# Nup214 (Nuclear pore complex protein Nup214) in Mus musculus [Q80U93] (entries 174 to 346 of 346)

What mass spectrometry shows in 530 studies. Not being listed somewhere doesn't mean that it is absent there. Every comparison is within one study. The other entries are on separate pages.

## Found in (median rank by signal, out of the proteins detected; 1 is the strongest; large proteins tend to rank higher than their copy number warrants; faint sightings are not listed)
preosteoclasts  #2400 of 5600 (1 study)
marginal zone B cells  #2200 of 4900 (1 study)
splenic marginal zone B cells  #2200 of 4900 (1 study)
dentate gyrus  #2000 of 3800 (2 studies, 1600 to 2300)
pancreatic islets  #2700 of 7200 (4 studies, 2000 to 3600)
glomerular endothelial cells  #2100 of 4000 (1 study)
granulosa cells  #1800 of 3200 (1 study)
Y1 cells  #1900 of 3400 (1 study)
bone marrow-derived dendritic cells  #1900 of 3200 (1 study)
cortical cultures (Mus musculus with Human alphaherpesvirus 1)  #2100 of 4100 (1 study)
bone marrow inflammatory monocytes  #2700 of 6700 (1 study)
activated T cells  #1600 of 2300 (1 study)
paw skin  #2800 of 6900 (2 studies, 2600 to 2900)
sublingual gland  #2100 of 3900 (1 study)
lung  #2600 of 6000 (16 studies, middle half 2000 to 3200)
1-cell embryo  #1700 of 2500 (1 study)
large intestine  #2900 of 7300 (1 study)
Paneth cells  #2300 of 4600 (1 study)
kidney glomerulus  #3200 of 8800 (1 study)
stomach  #3000 of 7700 (3 studies, 1500 to 3100)
spinal cord macrophages  #3200 of 8400 (1 study)
Paneth cells (Mus musculus with Salmonella enterica)  #2400 of 4600 (1 study)
colon (Mus musculus with Citrobacter rodentium)  #2400 of 4700 (1 study)
C2C12 myotubes  #2600 of 5400 (2 studies, 2100 to 3000)
liver  #2600 of 5700 (46 studies, middle half 2100 to 3300)
cortical cultures  #2300 of 4200 (1 study)
peritoneal macrophages  #2900 of 6800 (1 study)
heart left ventricle  #2500 of 5100 (2 studies, 2300 to 2700)
lung tumor  #2500 of 5000 (2 studies, 1600 to 3400)
muscle  #2100 of 3500 (1 study)
synovial fluid cells  #2000 of 3100 (1 study)
calvaria  #2400 of 4600 (1 study)
brain endothelial cells  #2400 of 4300 (5 studies, 940 to 3600)
cortical GFP-negative cells  #2300 of 3900 (2 studies, 2100 to 2400)
reprogrammed hepatocytes  #2300 of 3800 (1 study)
cerebellum  #3000 of 6700 (4 studies, 2500 to 3700)
visceral adipose tissue  #3400 of 8700 (1 study)
cerebral cortex  #3000 of 6700 (6 studies, 1100 to 4000)
epididymal white adipose tissue  #2900 of 6200 (3 studies, 2300 to 3700)
diaphragm  #2900 of 6100 (1 study)
brain  #3000 of 6300 (22 studies, middle half 2300 to 3900)
alveolar macrophages  #2400 of 4000 (1 study)
gonadal adipose tissue  #3000 of 6400 (1 study)
heart  #2600 of 4900 (9 studies, middle half 1700 to 3200)
aorta  #2600 of 4600 (2 studies, 2100 to 3000)
jejunum  #2800 of 5400 (3 studies, 2000 to 3600)
thalamus  #3600 of 8800 (1 study)
pancreas  #3200 of 7000 (3 studies, 1100 to 3800)
subcutaneous adipose tissue  #3600 of 8700 (1 study)
mesangial cells  #2300 of 3500 (1 study)
retina  #2600 of 4500 (9 studies, middle half 2100 to 3000)
Hoxb8-derived neutrophils  #2400 of 3900 (1 study)
submandibular gland  #2400 of 3900 (1 study)
skeletal muscle  #2800 of 5200 (4 studies, 2200 to 3700)
adipose tissue  #3200 of 6500 (1 study)
kidney  #3000 of 5900 (17 studies, middle half 2600 to 3500)
dorsal root ganglion  #3600 of 7900 (3 studies, 1700 to 4100)
subcutaneous white adipose tissue  #3100 of 6100 (3 studies, 2900 to 3800)
striatum  #3300 of 6500 (5 studies, 2000 to 4500)
prefrontal cortex  #3200 of 6300 (2 studies, 3000 to 3400)
Hoxb8-derived macrophages  #2900 of 5100 (2 studies, 2600 to 3200)
splenic red pulp macrophages  #3300 of 6400 (1 study)
dentate gyrus granule cell layer  #2500 of 3700 (1 study)
soleus muscle  #2900 of 5000 (3 studies, 920 to 3200)
tendon  #2500 of 3600 (1 study)
GT1-7 cells  #2700 of 4200 (1 study)
brown adipose tissue  #3100 of 5300 (4 studies, 2400 to 3500)
thoracic aorta  #3800 of 7900 (1 study)
cultured microglia  #3600 of 7000 (1 study)
hippocampus  #3300 of 5800 (15 studies, middle half 3000 to 3500)
gonadal white adipocytes  #3800 of 7600 (1 study)
hypothalamus  #3800 of 7100 (3 studies, 2200 to 4600)
sciatic nerve  #3700 of 6700 (4 studies, 1900 to 4000)
kidney tubules  #3600 of 6100 (2 studies, 2700 to 4500)
left atrium  #3400 of 5300 (2 studies, 3200 to 3700)
right atrium  #3500 of 5500 (2 studies, 3300 to 3700)
cortex  #4000 of 6700 (1 study)
right ventricle  #3500 of 5100 (1 study)
hippocampal neurons  #5100 of 8000 (1 study)

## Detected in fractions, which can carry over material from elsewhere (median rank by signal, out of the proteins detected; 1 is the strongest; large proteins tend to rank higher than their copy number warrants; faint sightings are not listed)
RAW264.7 cells, phagosomes  #140 of 2800 (1 study)
pluripotent stem cells, chromatin  #250 of 5600 (1 study)
early differentiated embryonic stem cells, chromatin  #290 of 4200 (1 study)
brain, pericentric heterochromatin  #240 of 2800 (1 study)
liver, pericentric heterochromatin  #240 of 2100 (1 study)
epiblast stem cells, chromatin  #330 of 4000 (1 study)
C2C12 cells, nucleus  #450 of 5800 (1 study)
embryonic stem cells, chromatin  #390 of 3500 (5 studies, 260 to 1400)
brain, nucleus  #370 of 3100 (1 study)
embryonic stem cells, nuclear extract  #390 of 3200 (2 studies, 220 to 560)
liver, nucleus  #400 of 2800 (1 study)
embryonic stem cells, nucleus  #600 of 4200 (3 studies, 200 to 730)
bone marrow-derived dendritic cells, phagosomes  #460 of 2300 (1 study)
leptotene/zygotene spermatocytes, chromatin  #460 of 1700 (1 study)
pancreas, soluble fraction  #750 of 4000 (1 study)
stem cells, chromatin  #900 of 4600 (1 study)
mesothelial cells, membranes  #1100 of 6000 (1 study)
cerebral cortex, synaptoneurosomes  #1900 of 8600 (1 study)
bone marrow, cytoplasm  #1800 of 8000 (1 study)
small intestinal epithelial cells, membranes  #1800 of 6400 (1 study)
bone marrow, membranes  #2300 of 8500 (1 study)

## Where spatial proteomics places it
nucleus, including nuclear pore complex  cortical neurons
nuclear pore complex/nuclear  primary neurons
nucleus  liver

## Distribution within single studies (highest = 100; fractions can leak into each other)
blastocyst 100, late 2-cell embryo 75, 8-cell embryo 74, morula 69, down to MII oocytes 48
microglia 100, BV-2 cells 73, cultured microglia 23
bone marrow 100, spleen 87, small intestine 83, large intestine 71, down to heart 39
fractions of neural stem cells: nucleus 100, whole 39, cytosol 17

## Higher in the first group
trametinib plus nintedanib (7 days) vs untreated [secreted proteins in concentrated culture supernatant of mouse 9091 pancreatic cancer cells]: 1.6x (n=3)
LPS + IL-4 stimulation vs naive [primary B cells from mouse lymph nodes, activated in culture]: 1.6x (n=3)
activated vs naive [primary B cells from mouse lymph nodes]: 1.8x (n=3)
anti-CD40 (40 h) vs naive [B cells purified from lymph nodes of adult C57BL/6 mice]: 1.6x (n=3)
anti-CD40 + IL-4 (40 h) vs naive [B cells purified from lymph nodes of adult C57BL/6 mice]: 1.8x (n=3)
anti-IgM (40 h) vs naive [B cells purified from lymph nodes of adult C57BL/6 mice]: 1.8x (n=3)
anti-IgM + anti-CD40 (40 h) vs naive [B cells purified from lymph nodes of adult C57BL/6 mice]: 2x (n=3); this study has 2 more such comparisons
blastocyst vs full-grown oocyte [blastocysts from C57BL/6J female x PWK/PhJ male mice, cultured in vitro from 8-cell embryos vs full-grown oocytes of C57BL/6J female mice]: 1.9x (n=2)
CYLD-deficient vs wild-type, day 4 of reprogramming [mouse embryonic fibroblasts and early iPSC colonies during reprogramming with Yamanaka factors]: 1.6x (n=3)
4 weeks high-fat diet then 4 weeks chow vs 8 weeks regular chow [epididymal visceral white adipose tissue of mice]: 2.4x (n=5)
LPS (24 h) vs untreated, in MARCKS knockout cells [immortalized mouse macrophages with CRISPR MARCKS knockout]: 1.6x (n=3)
wild-type Citrobacter rodentium infection vs uninfected [intestinal epithelial cells isolated from the colon of mice]: 1.3x (n=2)

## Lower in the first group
Compound 27 Elovl1 inhibitor (7 days) vs vehicle [membrane fraction of bone marrow cells from INR leukemic mice co-cultured with bone marrow endothelial cells]: 1.6x (n=3)
DSS colitis day 10 vs healthy [decellularized extracellular matrix of colon from mice]: 1.7x (n=5)
AAV wild-type Rbm20 vs PBS, in wild-type mice [hearts of mice]: 1.4x (n=4)
day 4 neutrophils vs day 0 progenitors, control cells [neutrophils differentiated from mouse Hoxb8 cells for 4 days vs mouse Hoxb8 cell-derived progenitors, before differentiation]: 1.7x (n=3)
4 weeks vs 1 week of age [kidney of C57BL/6J mice]: 1.6x (n=10)
valinomycin with oleic acid vs valinomycin alone [mouse NIH-3T3 fibroblasts]: 2.5x (n=3)
ERK inhibitor (24 h) vs DMSO [primary myoblasts isolated from mouse gastrocnemius muscle and expanded in culture]: 1.6x (n=3)
IFN-γ activation vs resting [phagosomes isolated from RAW264.7 mouse macrophages]: 1.9x (n=3)

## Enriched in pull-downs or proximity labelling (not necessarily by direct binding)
astrocyte TurboID pull-down vs tdTomato control pull-down, both PBS-injected [streptavidin pull-downs of biotinylated proteins from cortex of adult mice with astrocyte-specific AAV expression]: 2.6x (n=3)
TH-Cre;Rosa26-TurboID biotinylated-protein pull-down vs wild-type without TurboID [streptavidin pull-downs from brainstem of adult mice]: 4.2x (n=3)
BirA*-Roquin-1 pull-down vs BirA* alone [streptavidin pull-downs of BirA*-fusion proximity labeling in mouse embryonic fibroblasts (MEFs)]: 3x (n=4)
EdU pulse-chase (2 h) vs DMSO control with 2 h chase [streptavidin pull-downs of EdU-labelled DNA-bound proteins from murine polyomavirus-infected C57 mouse embryonic fibroblasts]: 5.7x (n=5)
SPIC-GFP pull-down vs wild-type control pull-down, 2i inhibitors and LIF for 3 days [anti-GFP pull-downs from nuclear extracts of mouse E14 embryonic stem cells]: 4x (n=3)
BRD2 (anti-mAID) pull-down vs IgG control [anti-mAID pull-downs from nuclear extracts of mouse embryonic stem cells with endogenous BRD2-mAID-V5]: quantified only in BRD2 pull-down (n=3)
BirA*-LPP proximity labelling vs BirA* alone [streptavidin pull-downs of biotinylated proteins from mouse im-PSC-C2 pancreatic fibroblasts]: 3.1x (n=3)
BirA*-TRIP6 proximity labelling vs BirA* alone [streptavidin pull-downs of biotinylated proteins from mouse im-PSC-C2 pancreatic fibroblasts]: 3.1x (n=3)
anti-PER2 immunoprecipitation from wild-type vs Per1/2 knockout extract [immunoprecipitates from liver nuclear extracts of mice]: 2.3x (n=2)
BMAL1 pull-down vs IgG control, with benzonase [benzonase-treated chromatin immunoprecipitates from formaldehyde-crosslinked liver of C57BL/6N mice]: 4x (n=4)
Hic-5-BirA* pull-down vs BirA* empty vector pull-down [streptavidin pull-downs of nuclear fractions from mouse squamous cell carcinoma cells expressing FAK]: 17x (n=3)
Anxa1-Cre APEX2 pull-down vs Cre-negative control, Lrrk2 G2019S vehicle [streptavidin pull-downs of APEX2-biotinylated proteins from the substantia nigra pars compacta of adult mice with Anxa1-Cre-targeted dopamine neurons]: 13x (n=3)

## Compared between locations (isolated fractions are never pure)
MoVes vs small EVs [extracellular vesicles from mouse 4T1 breast cancer cells]: 1.7x higher (n=3)
isolated brain endothelial cells vs full brain tissue [Mus musculus]: 2.8x higher (n=4)
lung vs liver, ZT7 [Mus musculus nuclear extract]: 2x lower (n=3)
nucleus vs whole cell input [mouse neural stem cells]: 2.6x higher (n=4)
nucleus vs cytosol [mouse neural stem cells]: 6x higher (n=4)
TIS vs parental cell lysate [Mus musculus T-cell blasts]: 16x lower (n=3)
exosomes vs parental cell lysate [Mus musculus T-cell blasts]: 3.5x lower (n=3)
TIS vs parental cell lysate [Mus musculus T-cell blasts]: quantified only in CD8 T cells (n=3)
exosomes vs parental cell lysate [Mus musculus T-cell blasts]: 3.3x lower (n=3)

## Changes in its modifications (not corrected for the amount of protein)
S1139 phosphorylation (Q80U93): JAK2 V617F vs wild-type JAK2, both untreated [mouse Ba/F3 pro-B cells expressing JAK2]: 2.9x higher (n=4)
S1139 phosphorylation (Q80U93): pilocarpine-induced status epilepticus vs mock treatment, both 4 h after, diazepam given to both [hippocampus of adult male C57BL/6N mice]: 1.5x lower (n=4)
S1365 phosphorylation (Q80U93): insulin (100 nM, 10 min) vs no insulin, in MPQ-treated cells [mouse 3T3-L1 adipocytes differentiated in culture]: 2.8x higher (n=4)
S1365 phosphorylation (Q80U93): dexamethasone vs untreated, both insulin-stimulated [mouse 3T3-L1 adipocytes differentiated in culture]: 3.2x higher (n=4)
S1365 phosphorylation (Q80U93): antimycin A vs untreated, both insulin-stimulated [mouse 3T3-L1 adipocytes differentiated in culture]: 18x higher (n=4)
S1365 phosphorylation (Q80U93): dexamethasone vs untreated, both unstimulated [mouse 3T3-L1 adipocytes differentiated in culture]: 14x higher (n=4)
S1365 phosphorylation (Q80U93): antimycin A vs untreated, both unstimulated [mouse 3T3-L1 adipocytes differentiated in culture]: 47x higher (n=4)
S1560 phosphorylation (Q80U93): HBSS starvation (1 h) vs fed DMEM, in ULK1-re-expressing cells [ULK1/ULK2 double knockout mouse embryonic fibroblasts]: 2.4x higher (n=5)
S513 phosphorylation (Q80U93): etoposide (0.5 µM, 4 h) vs untreated [mouse embryonic stem cells grown in SILAC medium]: 3.9x lower (n=2)
S637 phosphorylation (Q80U93): 4OHT induction of cRAF-ErT2 (2 h) vs non-induced, both with DMSO [Erk1-knockout, Erk2-null mouse embryonic stem cells expressing analogue-sensitive Erk2 Q103A and inducible cRAF-ErT2]: 1.9x higher (n=3)
S637 phosphorylation (Q80U93): 1-NM-PP1 vs DMSO pretreatment, both with 4OHT induction [Erk1-knockout, Erk2-null mouse embryonic stem cells expressing analogue-sensitive Erk2 Q103A and inducible cRAF-ErT2]: 1.9x lower (n=3)
S637 phosphorylation (Q80U93): day 3 vs day 1 after plating, wild-type Erk1 [mouse NIH3T3 cell clones stably expressing human Erk1]: 2.8x lower (n=3)
S637 phosphorylation (Q80U93): BVD-523 vs no inhibitor, Erk1 R84S, day 3 [mouse NIH3T3 cell clones stably expressing human Erk1]: 2.6x lower (n=3)
S639 phosphorylation (Q80U93): 24 h of epiblast-like cell induction vs untreated [mouse embryonic stem cells (E14TG2a) differentiated towards epiblast-like cells]: 4.2x higher (n=4)
S639 phosphorylation (Q80U93): 72 h of epiblast-like cell induction vs untreated [mouse embryonic stem cells (E14TG2a) differentiated towards epiblast-like cells]: 2.3x higher (n=4)
S660 phosphorylation (Q80U93): 4OHT induction of cRAF-ErT2 (2 h) vs non-induced, both with DMSO [Erk1-knockout, Erk2-null mouse embryonic stem cells expressing analogue-sensitive Erk2 Q103A and inducible cRAF-ErT2]: 1.7x higher (n=3)
S660 phosphorylation (Q80U93): 1-NM-PP1 vs DMSO pretreatment, both with 4OHT induction [Erk1-knockout, Erk2-null mouse embryonic stem cells expressing analogue-sensitive Erk2 Q103A and inducible cRAF-ErT2]: 1.9x lower (n=3)
S930 phosphorylation (Q80U93): JAK2 V617F vs wild-type JAK2, both untreated [mouse Ba/F3 pro-B cells expressing JAK2]: 1.7x lower (n=4)
S930 phosphorylation (Q80U93): ruxolitinib and EPO vs EPO alone, wild-type JAK2 [mouse Ba/F3 pro-B cells expressing JAK2]: 1.5x lower (n=4)
S930 phosphorylation (Q80U93): HBSS starvation (1 h) vs fed DMEM, in ULK1-re-expressing cells [ULK1/ULK2 double knockout mouse embryonic fibroblasts]: 1.8x higher (n=5)
S930 phosphorylation (Q80U93): Fgfr2 lacking exon 18 overexpression vs GFP [mouse NMuMG mammary epithelial cells stably expressing the indicated construct]: 1.5x lower (n=4)
S964 phosphorylation (Q80U93): 4OHT induction of cRAF-ErT2 (2 h) vs non-induced, both with DMSO [Erk1-knockout, Erk2-null mouse embryonic stem cells expressing analogue-sensitive Erk2 Q103A and inducible cRAF-ErT2]: 4.3x higher (n=3)
S964 phosphorylation (Q80U93): 1-NM-PP1 vs DMSO pretreatment, both with 4OHT induction [Erk1-knockout, Erk2-null mouse embryonic stem cells expressing analogue-sensitive Erk2 Q103A and inducible cRAF-ErT2]: 3.7x lower (n=3)
T1246 phosphorylation (Q80U93): Ybx1 shRNA knockdown vs non-targeting shRNA [mouse Ba/F3 pro-B cells expressing JAK2 V617F]: 2.3x higher (n=4)
T1958 phosphorylation (Q80U93): Ybx1 shRNA knockdown vs non-targeting shRNA [mouse Ba/F3 pro-B cells expressing JAK2 V617F]: quantified only in Ybx1 knockdown (n=4)